Cation channel sperm-associated auxiliary subunit beta (Catsperb), Mus musculus

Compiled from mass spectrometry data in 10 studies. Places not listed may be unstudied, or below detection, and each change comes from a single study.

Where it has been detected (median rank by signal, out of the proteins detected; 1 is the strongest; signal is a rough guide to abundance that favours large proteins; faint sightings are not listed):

  sperm — rank 640 of 4600 (2 studies, 560 to 720)
  round spermatids — rank 1500 of 6100 (2 studies, 1300 to 1600)
  testis — rank 2100 of 5200 (5 studies, 600 to 2300)

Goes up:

  early diplotene vs late pachytene spermatocytes, in sorted male germ cells from mouse testis: 1.9x (n=3)

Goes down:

  NHWD870 (4 mg/kg, 3 weeks) vs untreated, in testis of six-week-old male C57 mice: 1.5x (n=3)